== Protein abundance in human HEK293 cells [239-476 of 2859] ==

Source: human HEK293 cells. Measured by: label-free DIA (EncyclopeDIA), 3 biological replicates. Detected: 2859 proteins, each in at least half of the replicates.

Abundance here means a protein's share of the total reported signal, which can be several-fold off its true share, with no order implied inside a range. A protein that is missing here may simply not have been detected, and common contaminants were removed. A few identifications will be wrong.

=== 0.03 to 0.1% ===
- AARS1 Alanine--tRNA ligase, cytoplasmic
- ACO2 Aconitate hydratase, mitochondrial
- ACOT7 Cytosolic acyl coenzyme A thioester hydrolase
- ACTR3 Actin-related protein 3
- AHNAK Neuroblast differentiation-associated protein AHNAK
- AIFM1 Apoptosis-inducing factor 1, mitochondrial
- AK2 Adenylate kinase 2, mitochondrial
- ALDOC Fructose-bisphosphate aldolase C
- ALYREF THO complex subunit 4
- ANP32A Acidic leucine-rich nuclear phosphoprotein 32 family member A
- ANXA1 Annexin A1
- ANXA2 Annexin A2
- ANXA6 Annexin A6
- APEX1 DNA repair nuclease/redox regulator APEX1
- APRT Adenine phosphoribosyltransferase
- ARCN1 Coatomer subunit delta
- ARF3 ADP-ribosylation factor 3
- ARHGDIA Rho GDP-dissociation inhibitor 1
- ATP2A2 Sarcoplasmic/endoplasmic reticulum calcium ATPase 2
- ATP5F1C ATP synthase F(1) complex subunit gamma, mitochondrial
- ATP5MG ATP synthase F(0) complex subunit g, mitochondrial
- ATP5PD ATP synthase peripheral stalk subunit d, mitochondrial
- BUB3 Mitotic checkpoint protein BUB3
- CAD Multifunctional protein CAD
- CAP1 Adenylyl cyclase-associated protein 1
- CAPZA1 F-actin-capping protein subunit alpha-1
- CAPZA2 F-actin-capping protein subunit alpha-2
- CAPZB F-actin-capping protein subunit beta
- CBR1 Carbonyl reductase [NADPH] 1
- CDC37 Hsp90 co-chaperone Cdc37
- CDC42 Cell division control protein 42 homolog
- CDK1 Cyclin-dependent kinase 1
- CHCHD2P9 Putative coiled-coil-helix-coiled-coil-helix domain-containing protein CHCHD2P9, mitochondrial
- CKAP4 Cytoskeleton-associated protein 4
- CKM Creatine kinase M-type
- COPA Coatomer subunit alpha
- COPB2 Coatomer subunit beta'
- CORO1C Coronin-1C
- COX4I1 Cytochrome c oxidase subunit 4 isoform 1, mitochondrial
- COX6B1 Cytochrome c oxidase subunit 6B1
- CPNE3 Copine-3
- CSDE1 Cold shock domain-containing protein E1
- CSTF1 Cleavage stimulation factor subunit 1
- CTSD Cathepsin D
- DAZAP1 DAZ-associated protein 1
- DCTN2 Dynactin subunit 2
- DDB1 DNA damage-binding protein 1
- DDOST Dolichyl-diphosphooligosaccharide--protein glycosyltransferase 48 kDa subunit
- DDX1 ATP-dependent RNA helicase DDX1
- DDX39B Spliceosome RNA helicase DDX39B
- DDX46 Probable ATP-dependent RNA helicase DDX46
- DDX6 Probable ATP-dependent RNA helicase DDX6
- DEK Protein DEK
- DHX15 ATP-dependent RNA helicase DHX15
- DLD Dihydrolipoyl dehydrogenase, mitochondrial
- DSP Desmoplakin
- ECHS1 Enoyl-CoA hydratase, mitochondrial
- EIF2S3 Eukaryotic translation initiation factor 2 subunit 3
- EIF3B Eukaryotic translation initiation factor 3 subunit B
- EIF3E Eukaryotic translation initiation factor 3 subunit E
- EIF3I Eukaryotic translation initiation factor 3 subunit I
- EIF4G1 Eukaryotic translation initiation factor 4 gamma 1
- EIF6 Eukaryotic translation initiation factor 6
- EPPK1 Epiplakin
- ERP29 Endoplasmic reticulum resident protein 29
- ESYT1 Extended synaptotagmin-1
- ETFA Electron transfer flavoprotein subunit alpha, mitochondrial
- ETFB Electron transfer flavoprotein subunit beta
- FARSB Phenylalanine--tRNA ligase beta subunit
- FBL rRNA 2'-O-methyltransferase fibrillarin
- FHL1 Four and a half LIM domains protein 1
- FSCN1 Fascin
- FUBP1 Far upstream element-binding protein 1
- FUS RNA-binding protein FUS
- G3BP1 Ras GTPase-activating protein-binding protein 1
- G6PD Glucose-6-phosphate 1-dehydrogenase
- GARS1 Glycine--tRNA ligase
- GCN1 Stalled ribosome sensor GCN1
- GLUD1 Glutamate dehydrogenase 1, mitochondrial
- GOT2 Aspartate aminotransferase, mitochondrial
- GSTO1 Glutathione S-transferase omega-1
- GTF2I General transcription factor II-I
- HARS1 Histidine--tRNA ligase, cytoplasmic
- HDLBP Vigilin
- HK1 Hexokinase-1
- HMGB1 High mobility group protein B1
- HMGCS1 Hydroxymethylglutaryl-CoA synthase, cytoplasmic
- HNRNPA0 Heterogeneous nuclear ribonucleoprotein A0
- HNRNPAB Heterogeneous nuclear ribonucleoprotein A/B
- HNRNPH3 Heterogeneous nuclear ribonucleoprotein H3
- HNRNPUL1 Heterogeneous nuclear ribonucleoprotein U-like protein 1
- HPRT1 Hypoxanthine-guanine phosphoribosyltransferase
- HSP90AB2P Putative heat shock protein HSP 90-beta 2
- HSPA1L Heat shock 70 kDa protein 1-like
- HSPA4L Heat shock 70 kDa protein 4L
- HSPH1 Heat shock protein 105 kDa
- IDH1 Isocitrate dehydrogenase [NADP] cytoplasmic
- IDH3A Isocitrate dehydrogenase [NAD] subunit alpha, mitochondrial
- IGF2BP3 Insulin-like growth factor 2 mRNA-binding protein 3
- IMPDH2 Inosine-5'-monophosphate dehydrogenase 2
- IPO5 Importin-5
- IRS4 Insulin receptor substrate 4
- JPT2 Jupiter microtubule associated homolog 2
- LARS1 Leucine--tRNA ligase, cytoplasmic
- LMNB2 Lamin-B2
- LONP1 Lon protease homolog, mitochondrial
- LTA4H Leukotriene A-4 hydrolase
- MARS1 Methionine--tRNA ligase, cytoplasmic
- MAT2A S-adenosylmethionine synthase isoform type-2
- MCM2 DNA replication licensing factor MCM2
- MCM4 DNA replication licensing factor MCM4
- MCM5 DNA replication licensing factor MCM5
- MCM6 DNA replication licensing factor MCM6
- MED15 Mediator of RNA polymerase II transcription subunit 15
- MYBBP1A Myb-binding protein 1A
- MYL12B Myosin regulatory light chain 12B
- NACA Nascent polypeptide-associated complex subunit alpha, muscle-specific form
- NASP Nuclear autoantigenic sperm protein
- NOP2 28S rRNA (cytosine(4447)-C(5))-methyltransferase
- NOP58 Nucleolar protein 58
- NPEPPS Puromycin-sensitive aminopeptidase
- NPEPPSL1 Puromycin-sensitive aminopeptidase-like protein
- NSUN2 RNA cytosine C(5)-methyltransferase NSUN2
- NUDC Nuclear migration protein nudC
- OLA1 Obg-like ATPase 1
- PABPC4 Polyadenylate-binding protein 4
- PARK7 Parkinson disease protein 7
- PCMT1 Protein-L-isoaspartate(D-aspartate) O-methyltransferase
- PDCD5 Programmed cell death protein 5
- PDCD6IP Programmed cell death 6-interacting protein
- PEBP1 Phosphatidylethanolamine-binding protein 1
- PFAS Phosphoribosylformylglycinamidine synthase
- PFKP ATP-dependent 6-phosphofructokinase, platelet type
- PGLS 6-phosphogluconolactonase
- PLEC Plectin
- PLS3 Plastin-3
- PPA1 Inorganic pyrophosphatase
- PPIB Peptidyl-prolyl cis-trans isomerase B
- PPP1CC Serine/threonine-protein phosphatase PP1-gamma catalytic subunit
- PRDX4 Peroxiredoxin-4
- PRMT1 Protein arginine N-methyltransferase 1
- PRPF19 Pre-mRNA-processing factor 19
- PRPF8 Pre-mRNA-processing-splicing factor 8
- PRPS2 Ribose-phosphate pyrophosphokinase 2
- PSAP Prosaposin
- PSAT1 Phosphoserine aminotransferase
- PSMA1 Proteasome subunit alpha type-1
- PSMA6 Proteasome subunit alpha type-6
- PSMA7 Proteasome subunit alpha type-7
- PSMB5 Proteasome subunit beta type-5
- PSMB6 Proteasome subunit beta type-6
- PSMC1 26S proteasome regulatory subunit 4
- PSMC2 26S proteasome regulatory subunit 7
- PSMC4 26S proteasome regulatory subunit 6B
- PSMC5 26S proteasome regulatory subunit 8
- PSMC6 26S proteasome regulatory subunit 10B
- PSMD1 26S proteasome non-ATPase regulatory subunit 1
- PSMD11 26S proteasome non-ATPase regulatory subunit 11
- PSMD2 26S proteasome non-ATPase regulatory subunit 2
- PSMD3 26S proteasome non-ATPase regulatory subunit 3
- PTGES3 Prostaglandin E synthase 3
- QARS1 Glutamine--tRNA ligase
- RANGAP1 Ran GTPase-activating protein 1
- RARS1 Arginine--tRNA ligase, cytoplasmic
- RBMXL2 RNA-binding motif protein, X-linked-like-2
- RCC2 Protein RCC2
- RHOC Rho-related GTP-binding protein RhoC
- RNH1 Ribonuclease inhibitor
- RPL10 Large ribosomal subunit protein uL16
- RPL11 Large ribosomal subunit protein uL5
- RPL12 Large ribosomal subunit protein uL11
- RPL15 Large ribosomal subunit protein eL15
- RPL17 Large ribosomal subunit protein uL22
- RPL18A Large ribosomal subunit protein eL20
- RPL23 Large ribosomal subunit protein uL14
- RPL23A Large ribosomal subunit protein uL23
- RPL24 Large ribosomal subunit protein eL24
- RPL26 Large ribosomal subunit protein uL24
- RPL3 Large ribosomal subunit protein uL3
- RPL35 Large ribosomal subunit protein uL29
- RPL36 Large ribosomal subunit protein eL36
- RPL8 Large ribosomal subunit protein uL2
- RPL9 Large ribosomal subunit protein uL6
- RPS10 Small ribosomal subunit protein eS10
- RPS12 Small ribosomal subunit protein eS12
- RPS15A Small ribosomal subunit protein uS8
- RPS16 Small ribosomal subunit protein uS9
- RPS17 Small ribosomal subunit protein eS17
- RPS18 Small ribosomal subunit protein uS13
- RPS19 Small ribosomal subunit protein eS19
- RPS20 Small ribosomal subunit protein uS10
- RPS23 Small ribosomal subunit protein uS12
- RPS28 Small ribosomal subunit protein eS28
- RPS5 Small ribosomal subunit protein uS7
- RPS9 Small ribosomal subunit protein uS4
- RPSA Small ribosomal subunit protein uS2
- RSL1D1 Ribosomal L1 domain-containing protein 1
- SARNP SAP domain-containing ribonucleoprotein
- SDHA Succinate dehydrogenase [ubiquinone] flavoprotein subunit, mitochondrial
- SEPTIN2 Septin-2
- SERPINH1 Serpin H1
- SF3B1 Splicing factor 3B subunit 1
- SF3B2 Splicing factor 3B subunit 2
- SGTA Small glutamine-rich tetratricopeptide repeat-containing protein alpha
- SLC25A3 Solute carrier family 25 member 3
- SNRNP70 U1 small nuclear ribonucleoprotein 70 kDa
- SNRPA1 U2 small nuclear ribonucleoprotein A'
- SNRPD3 Small nuclear ribonucleoprotein Sm D3
- SPTAN1 Spectrin alpha chain, non-erythrocytic 1
- SRRM2 Serine/arginine repetitive matrix protein 2
- SRSF7 Serine/arginine-rich splicing factor 7
- SRSF9 Serine/arginine-rich splicing factor 9
- SSB Lupus La protein
- SSRP1 FACT complex subunit SSRP1
- STMN1 Stathmin
- STOML2 Stomatin-like protein 2, mitochondrial
- STRAP Serine-threonine kinase receptor-associated protein
- SUB1 Activated RNA polymerase II transcriptional coactivator p15
- SUPT16H FACT complex subunit SPT16
- TALDO1 Transaldolase
- TARDBP TAR DNA-binding protein 43
- TBCA Tubulin-specific chaperone A
- TFRC Transferrin receptor protein 1
- TOP1 DNA topoisomerase 1
- TUBB2A Tubulin beta-2A chain
- U2AF2 Splicing factor U2AF 65 kDa subunit
- UBA2 SUMO-activating enzyme subunit 2
- UBB Polyubiquitin-B
- UBE2N Ubiquitin-conjugating enzyme E2 N
- UCHL1 Ubiquitin carboxyl-terminal hydrolase isozyme L1
- UPF1 Regulator of nonsense transcripts 1
- UQCRC1 Cytochrome b-c1 complex subunit 1, mitochondrial
- USP5 Ubiquitin carboxyl-terminal hydrolase 5
- VAT1 Synaptic vesicle membrane protein VAT-1 homolog
- VCL Vinculin
- VDAC3 Non-selective voltage-gated ion channel VDAC3
- WDR1 WD repeat-containing protein 1
- YWHAG 14-3-3 protein gamma